**GDT1-like protein 4 (At1g25520) in Arabidopsis thaliana [Q9C6M1]**

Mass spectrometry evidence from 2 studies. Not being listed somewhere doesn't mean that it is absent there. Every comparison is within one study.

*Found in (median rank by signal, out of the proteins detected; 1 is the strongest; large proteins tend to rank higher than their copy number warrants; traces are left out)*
- seed	rank 4700 of 7800 (1 study)

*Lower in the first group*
- Arabidopsis thaliana plants; nitrogen starvation vs control with nitrogen, in atg5 knockout: 1.6× (n=4)
- Arabidopsis thaliana plants; nitrogen starvation vs control with nitrogen, in atg7 knockout: 6.3× (n=4)